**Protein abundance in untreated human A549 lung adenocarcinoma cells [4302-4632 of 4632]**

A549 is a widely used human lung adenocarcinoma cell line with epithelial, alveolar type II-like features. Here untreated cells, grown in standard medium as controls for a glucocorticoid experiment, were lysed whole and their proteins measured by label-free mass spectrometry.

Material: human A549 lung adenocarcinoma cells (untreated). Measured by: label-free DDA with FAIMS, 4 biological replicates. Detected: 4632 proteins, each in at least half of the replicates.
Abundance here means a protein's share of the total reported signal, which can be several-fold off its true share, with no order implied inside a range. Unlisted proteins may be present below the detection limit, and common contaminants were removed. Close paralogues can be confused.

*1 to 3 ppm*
Short-chain specific acyl-CoA dehydrogenase, mitochondrial (ACADS); Actin-related protein 8 (ACTR8); Aldo-keto reductase family 1 member B15 (AKR1B15); RAC-gamma serine/threonine-protein kinase (AKT3); Alkaline phosphatase, placental type (ALPP); Anaphase-promoting complex subunit 2 (ANAPC2); Apolipoprotein D (APOD); ADP-ribosylation factor GTPase-activating protein 3 (ARFGAP3).
Rho guanine nucleotide exchange factor 11 (ARHGEF11); Beta-arrestin-2 (ARRB2); Isoaspartyl peptidase/L-asparaginase (ASRGL1); Copper-transporting ATPase 1 (ATP7A); Bargin (BARGIN); D-beta-hydroxybutyrate dehydrogenase, mitochondrial (BDH1); Dehydrogenase/reductase SDR family member 6 (BDH2); Beclin-1 (BECN1).
Bone marrow stromal antigen 2 (BST2); C2 domain-containing protein 5 (C2CD5); Calmodulin-regulated spectrin-associated protein 2 (CAMSAP2); E3 ubiquitin-protein ligase CBL (CBL); Cell division cycle-associated 7-like protein (CDCA7L); Cyclin-dependent kinase 13 (CDK13); Cyclin-dependent kinase 17 (CDK17); Charged multivesicular body protein 2a (CHMP2A).
Chromosome transmission fidelity protein 18 homolog (CHTF18); Chloride intracellular channel protein 3 (CLIC3); 2-methoxy-6-polyprenyl-1,4-benzoquinol methylase, mitochondrial (COQ5); Carboxypeptidase Q (CPQ); Cytoglobin (CYGB); Death domain-associated protein 6 (DAXX); Dehydrogenase/reductase SDR family member 1 (DHRS1); ATP-dependent RNA helicase DHX33 (DHX33).
Disks large homolog 5 (DLG5); DNA methyltransferase 1-associated protein 1 (DMAP1); DnaJ homolog subfamily C member 15 (DNAJC15); DnaJ homolog subfamily C member 17 (DNAJC17); Dedicator of cytokinesis protein 11 (DOCK11); Dual specificity protein phosphatase 4 (DUSP4); Extracellular matrix protein 1 (ECM1); Eukaryotic elongation factor 2 kinase (EEF2K).
Histone-lysine N-methyltransferase EHMT2 (EHMT2); Eukaryotic translation initiation factor 1b (EIF1B); Endoglin (ENG); EGF domain-specific O-linked N-acetylglucosamine transferase (EOGT); Ectopic P granules protein 5 homolog (EPG5); Histone-lysine N-methyltransferase EZH2 (EZH2); Protein FAM118A (FAM118A); FYVE, RhoGEF and PH domain-containing protein 4 (FGD4).
Filamin-C (FLNC); Folylpolyglutamate synthase, mitochondrial (FPGS); Tyrosine-protein kinase FRK (FRK); GRB2-associated-binding protein 2 (GAB2); Growth/differentiation factor 15 (GDF15); Ribosome-releasing factor 2, mitochondrial (GFM2); ADP-ribosylation factor-binding protein GGA2 (GGA2); Glycosyltransferase 8 domain-containing protein 1 (GLT8D1).
Glutamate dehydrogenase 2, mitochondrial (GLUD2); Geminin (GMNN); Guanine nucleotide-binding protein subunit beta-like protein 1 (GNB1L); Guanine nucleotide-binding protein subunit beta-4 (GNB4); G patch domain-containing protein 11 (GPATCH11); Transmembrane glycoprotein NMB (GPNMB); General transcription factor IIH subunit 3 (GTF2H3); 5-taurinomethyluridine-[tRNA] synthase subunit GTPB3, mitochondrial (GTPBP3).
2-hydroxyacyl-CoA lyase 1 (HACL1); HAUS augmin-like complex subunit 5 (HAUS5); E3 ubiquitin-protein ligase HECTD3 (HECTD3); Probable E3 ubiquitin-protein ligase HERC1 (HERC1); Basement membrane-specific heparan sulfate proteoglycan core protein (HSPG2); Interferon-stimulated gene 20 kDa protein (ISG20); Inositol 1,4,5-trisphosphate-gated calcium channel ITPR1 (ITPR1); BTB/POZ domain-containing adapter for CUL3-mediated RhoA degradation protein 3 (KCTD10).
ER lumen protein-retaining receptor 2 (KDELR2); Leukocyte receptor cluster member 8 (LENG8); Protein lin-28 homolog B (LIN28B); Lon protease homolog 2, peroxisomal (LONP2); E3 ubiquitin-protein ligase LRSAM1 (LRSAM1); Tyrosine-protein kinase Lyn (LYN); Leucine zipper transcription factor-like protein 1 (LZTFL1); ADP-ribose glycohydrolase MACROD1 (MACROD1).
Acyl-coenzyme A thioesterase MBLAC2 (MBLAC2); Mediator of RNA polymerase II transcription subunit 21 (MED21); Mitofusin-2 (MFN2); Alpha-1,3-mannosyl-glycoprotein 2-beta-N-acetylglucosaminyltransferase (MGAT1); [F-actin]-monooxygenase MICAL3 (MICAL3); Mitotic deacetylase-associated SANT domain protein (MIDEAS); Melanoma antigen recognized by T-cells 1 (MLANA); M-phase phosphoprotein 8 (MPHOSPH8).
55 kDa erythrocyte membrane protein (MPP1); C-type mannose receptor 2 (MRC2); Mesothelin (MSLN); Protein MTSS 2 (MTSS2); Myosin regulatory light polypeptide 9 (MYL9); N-alpha-acetyltransferase 16, NatA auxiliary subunit (NAA16); Alpha-N-acetylglucosaminidase (NAGLU); Nicotinate phosphoribosyltransferase (NAPRT).
Neurobeachin-like protein 2 (NBEAL2); Condensin-2 complex subunit H2 (NCAPH2); Nuclear factor of activated T-cells, cytoplasmic 4 (NFATC4); NF-X1-type zinc finger protein NFXL1 (NFXL1); Protein Niban 1 (NIBAN1); Nicotinamide/nicotinic acid mononucleotide adenylyltransferase 1 (NMNAT1); Glycylpeptide N-tetradecanoyltransferase 2 (NMT2); Protein FAN (NSMAF).
Non-structural maintenance of chromosomes element 4 homolog A (NSMCE4A); Kinetochore protein Nuf2 (NUF2); Oxysterol-binding protein-related protein 10 (OSBPL10); 3-oxoacyl-[acyl-carrier-protein] synthase, mitochondrial (OXSM); Proteasomal ATPase-associated factor 1 (PAAF1); Polyadenylate-binding protein-interacting protein 2 (PAIP2); Prenylcysteine oxidase 1-like (PCYOX1L); 3-phosphoinositide-dependent protein kinase 1 (PDPK1).
Lysine-specific demethylase PHF2 (PHF2); PHD finger protein 3 (PHF3); Phosphorylase b kinase regulatory subunit beta (PHKB); Pleckstrin homology-like domain family B member 2 (PHLDB2); E3 SUMO-protein ligase PIAS1 (PIAS1); Cytoplasmic phosphatidylinositol transfer protein 1 (PITPNC1); Plakophilin-2 (PKP2); Urokinase plasminogen activator surface receptor (PLAUR).
Pleckstrin-2 (PLEK2); Pleckstrin homology domain-containing family O member 2 (PLEKHO2); DNA polymerase beta (POLB); DNA polymerase epsilon catalytic subunit A (POLE); DNA-directed RNA polymerase I subunit RPA43 (POLR1F); DNA-directed RNA polymerase III subunit RPC1 (POLR3A); Periostin (POSTN); Protein PRRC2B (PRRC2B).
Polypyrimidine tract-binding protein 2 (PTBP2); Protein tyrosine phosphatase type IVA 2 (PTP4A2); Receptor-type tyrosine-protein phosphatase mu (PTPRM); Peptidyl-tRNA hydrolase (PTRH1); Ras-related protein Rab-12 (RAB12); Ras-related protein Rab-24 (RAB24); Ras-related protein Rab-31 (RAB31); Ras-related protein Rab-37 (RAB37).
Ras-related protein Rab-38 (RAB38); Ras-related protein Rab-43 (RAB43); Ras-related protein Rab-6B (RAB6B); RNA-binding protein 26 (RBM26); RILP-like protein 1 (RILPL1); Rho family-interacting cell polarization regulator 1 (RIPOR1); Rho-associated protein kinase 1 (ROCK1); Ribonuclease P protein subunit p14 (RPP14).
Reticulon-3 (RTN3); Sterile alpha motif domain-containing protein 9 (SAMD9); SR-related and CTD-associated factor 4 (SCAF4); Protein transport protein Sec61 subunit alpha isoform 2 (SEC61A2); Probable helicase senataxin (SETX); NAD-dependent protein deacetylase sirtuin-2 (SIRT2); Solute carrier family 12 member 4 (SLC12A4); SWI/SNF-related matrix-associated actin-dependent regulator of chromatin subfamily A member 4 (SMARCA4).
Sortilin (SORT1); Protein Spindly (SPDL1); Msx2-interacting protein (SPEN); Type 2 lactosamine alpha-2,3-sialyltransferase (ST3GAL6); Signal transducer and activator of transcription 5A (STAT5A); Syntaxin-3 (STX3); Sushi domain-containing protein 2 (SUSD2); TAF6-like RNA polymerase II p300/CBP-associated factor-associated factor 65 kDa subunit 6L (TAF6L).
tRNA (guanosine(18)-2'-O)-methyltransferase TARBP1 (TARBP1); TBC1 domain family member 22A (TBC1D22A); TBC1 domain family member 2B (TBC1D2B); TBC1 domain family member 7 (TBC1D7); TATA-box-binding protein (TBP); Transcription factor 20 (TCF20); TGF-beta receptor type-1 (TGFBR1); Transducin-like enhancer protein 1 (TLE1).
Transducin-like enhancer protein 3 (TLE3); TLE family member 5 (TLE5); Transmembrane protein 164 (TMEM164); TOM1-like protein 2 (TOM1L2); DNA topoisomerase 2-binding protein 1 (TOPBP1); Torsin-1B (TOR1B); Tumor protein D53 (TPD52L1); Tubulin polymerization-promoting protein (TPPP).
Trafficking protein particle complex subunit 9 (TRAPPC9); TELO2-interacting protein 2 (TTI2); Tubulin--tyrosine ligase (TTL); Protein tweety homolog 2 (TTYH2); Tubulin alpha-8 chain (TUBA8); Gamma-tubulin complex component 4 (TUBGCP4); Peroxisomal leader peptide-processing protease (TYSND1); Ubiquitin-associated domain-containing protein 1 (UBAC1).
Ubiquitin-like protein 7 (UBL7); UBX domain-containing protein 6 (UBXN6); UDP-glucuronosyltransferase 1A9 (UGT1A9); Ubiquitin carboxyl-terminal hydrolase 33 (USP33); Vacuolar protein sorting-associated protein 33B (VPS33B); WD repeat-containing protein 13 (WDR13); WD repeat-containing protein 76 (WDR76); Protein Wiz (WIZ).
Protein wntless homolog (WLS); Ubiquitin thioesterase OTU1 (YOD1); YTH domain-containing family protein 1 (YTHDF1); Zinc finger protein 148 (ZNF148).

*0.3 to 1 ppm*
AP2-associated protein kinase 1 (AAK1); Double-stranded RNA-specific editase 1 (ADARB1); Rho GTPase-activating protein 29 (ARHGAP29); Plasma membrane calcium-transporting ATPase 4 (ATP2B4); V-type proton ATPase subunit B, kidney isoform (ATP6V1B1); Cholinesterase (BCHE); Cdc42 effector protein 3 (CDC42EP3); Cyclin-dependent kinase inhibitor 1C (CDKN1C); Cyclin-dependent kinase 4 inhibitor C (CDKN2C); CUGBP Elav-like family member 2 (CELF2).
Serine/threonine-protein kinase Chk2 (CHEK2); Neural cell adhesion molecule L1-like protein (CHL1); Dual specificity protein kinase CLK3 (CLK3); Clathrin heavy chain 2 (CLTCL1); Collagen alpha-1(VII) chain (COL7A1); Probable carboxypeptidase X1 (CPXM1); CREB-regulated transcription coactivator 3 (CRTC3); L-dopachrome tautomerase (DCT); ATP-dependent RNA helicase DDX25 (DDX25); DnaJ homolog subfamily B member 2 (DNAJB2).
Evolutionarily conserved signaling intermediate in Toll pathway, mitochondrial (ECSIT); Ectonucleoside triphosphate diphosphohydrolase 1 (ENTPD1); DNA excision repair protein ERCC-5 (ERCC5); Splicing factor ESS-2 homolog (ESS2); Fas apoptotic inhibitory molecule 1 (FAIM); PDZ domain-containing protein GIPC3 (GIPC3); Glycogenin-2 (GYG2); HAUS augmin-like complex subunit 3 (HAUS3); Endogenous retrovirus group K member 113 Rec protein (HERVK_113); HIRA-interacting protein 3 (HIRIP3).
High mobility group nucleosome-binding domain-containing protein 5 (HMGN5); Heat shock factor protein 1 (HSF1); Integrator complex subunit 10 (INTS10); Importin-13 (IPO13); Integrin alpha-9 (ITGA9); Integral membrane protein 2A (ITM2A); Inositol 1,4,5-trisphosphate-gated calcium channel ITPR2 (ITPR2); Protein jagged-1 (JAG1); KN motif and ankyrin repeat domain-containing protein 1 (KANK1); BTB/POZ domain-containing protein KCTD3 (KCTD3).
Lysine-specific demethylase 5C (KDM5C); Kinesin-like protein KIF3C (KIF3C); Protein LDOC1 (LDOC1); Lipoprotein lipase (LPL); Lysosomal-trafficking regulator (LYST); Melanoma-associated antigen B2 (MAGEB2); MAPK regulated corepressor interacting protein 2 (MCRIP2); Mediator of RNA polymerase II transcription subunit 19 (MED19); Mesoderm-specific transcript homolog protein (MEST); MORC family CW-type zinc finger protein 3 (MORC3).
DBH-like monooxygenase protein 1 (MOXD1); Metallothionein-2 (MT2A); Mitochondrial amidoxime-reducing component 1 (MTARC1); Phosphatidylinositol-3,5-bisphosphate 3-phosphatase MTMR3 (MTMR3); E3 ubiquitin-protein ligase MYCBP2 (MYCBP2); NEDD4-binding protein 1 (N4BP1); Neuron navigator 2 (NAV2); Neurocalcin-delta (NCALD); Protein NEDD1 (NEDD1); NHS-like protein 1 (NHSL1).
Nuclear receptor-binding protein 2 (NRBP2); Endoplasmic reticulum protein SC65 (P3H4); Pre-B-cell leukemia transcription factor-interacting protein 1 (PBXIP1); [Pyruvate dehydrogenase [acetyl-transferring]]-phosphatase 1, mitochondrial (PDP1); Peroxisomal ATPase PEX6 (PEX6); Piezo-type mechanosensitive ion channel component 1 (PIEZO1); E3 ubiquitin-protein ligase Praja-2 (PJA2); Pyruvate kinase PKLR (PKLR); Pleckstrin homology domain-containing family A member 2 (PLEKHA2); 5'-AMP-activated protein kinase subunit gamma-2 (PRKAG2).
Proline dehydrogenase 1, mitochondrial (PRODH); Protein-tyrosine kinase 2-beta (PTK2B); Inactive tyrosine-protein kinase 7 (PTK7); Receptor-type tyrosine-protein phosphatase gamma (PTPRG); Ras-related protein Rab-15 (RAB15); Ras-related protein Rab-22A (RAB22A); Helicase ARIP4 (RAD54L2); Ran-binding protein 6 (RANBP6); N-acylglucosamine 2-epimerase (RENBP); Roundabout homolog 1 (ROBO1).
Putative RNA polymerase II subunit B1 CTD phosphatase RPAP2 (RPAP2); Runt-related transcription factor 3 (RUNX3); Protein S100-B (S100B); SH3 domain-binding glutamic acid-rich-like protein 2 (SH3BGRL2); Monocarboxylate transporter 7 (SLC16A6); Solute carrier family 25 member 16 (SLC25A16); Proton-coupled zinc antiporter SLC30A5 (SLC30A5); Pre-mRNA-splicing factor SLU7 (SLU7); SPARC-related modular calcium-binding protein 1 (SMOC1); Gamma-synuclein (SNCG).
Small nuclear ribonucleoprotein G (SNRPG); Transcription factor SOX-10 (SOX10); Spatacsin (SPG11); Cohesin subunit SA-1 (STAG1); STING ER exit protein (STEEP1); Tight junction protein 2 (TJP2); Serine/threonine-protein kinase tousled-like 1 (TLK1); Transmembrane protein 128 (TMEM128); Tumor necrosis factor alpha-induced protein 3 (TNFAIP3); Three-prime repair exonuclease 1 (TREX1).
Thyroid receptor-interacting protein 11 (TRIP11); Tetraspanin-10 (TSPAN10); Uridine-cytidine kinase-like 1 (UCKL1); Ubiquitin-conjugating enzyme E2 variant 3 (UEVLD); UL16-binding protein 2 (ULBP2); Guanine nucleotide exchange factor VAV2 (VAV2); Vacuolar protein sorting-associated protein 52 homolog (VPS52); WASH complex subunit 2A (WASHC2A); Zinc finger protein 362 (ZNF362).

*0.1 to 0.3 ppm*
ATPase inhibitor, mitochondrial (ATP5IF1); Serine/threonine-protein kinase ATR (ATR); Cyclin-dependent kinase inhibitor 2A (CDKN2A); Chromodomain Y-like protein (CDYL); Cell adhesion molecule CEACAM1 (CEACAM1); Ephrin type-A receptor 4 (EPHA4); Receptor tyrosine-protein kinase erbB-2 (ERBB2); Fatty acid-binding protein, brain (FABP7); Follistatin-related protein 1 (FSTL1); General transcription factor IIH subunit 1 (GTF2H1); Intercellular adhesion molecule 1 (ICAM1); Interferon-induced protein with tetratricopeptide repeats 3 (IFIT3); Interleukin-1 receptor accessory protein (IL1RAP); Kinesin-like protein KIF3B (KIF3B); Kinesin light chain 4 (KLC4); Leucine zipper putative tumor suppressor 1 (LZTS1).
Mitogen-activated protein kinase 9 (MAPK9); 5-taurinomethyluridine-[tRNA] synthase subunit MTO1, mitochondrial (MTO1); Palmdelphin (PALMD); E3 ubiquitin-protein ligase PDZRN3 (PDZRN3); Receptor-type tyrosine-protein phosphatase alpha (PTPRA); RNA binding motif protein, X-linked-like-1 (RBMXL1); Tyrosine-protein kinase transmembrane receptor ROR2 (ROR2); TRAF2 and NCK-interacting protein kinase (TNIK); AN1-type zinc finger protein 5 (ZFAND5).

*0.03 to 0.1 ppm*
Regulator of cell cycle RGCC (RGCC).